Schizosaccharomyces pombe ura7 (CTP synthase)

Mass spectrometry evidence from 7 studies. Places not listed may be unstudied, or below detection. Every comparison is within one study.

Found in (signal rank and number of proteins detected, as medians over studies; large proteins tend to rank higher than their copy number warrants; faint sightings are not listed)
* cultured cells  rank 480 of 1800 (4 studies, 240 to 500)

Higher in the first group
* phosphate starvation for 12 h vs phosphate-replete medium [culture medium of Schizosaccharomyces pombe cells grown in defined synthetic medium for 12 h]: 2.3× (n=3)

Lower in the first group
* phosphate-free medium for 4 h vs before starvation [Schizosaccharomyces pombe whole-cell lysates]: 1.5×
* phosphate-free medium for 8 h vs before starvation [Schizosaccharomyces pombe whole-cell lysates]: 1.6×
* phosphate-free medium for 12 h vs before starvation [Schizosaccharomyces pombe whole-cell lysates]: 1.6×
* phosphate-free medium for 24 h vs before starvation [Schizosaccharomyces pombe whole-cell lysates]: 1.5×

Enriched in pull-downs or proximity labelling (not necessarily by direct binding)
* Epe1ΔN150-GFP pull-down vs untagged control [anti-GFP pull-downs from Schizosaccharomyces pombe cells]: 3.1× (n=3)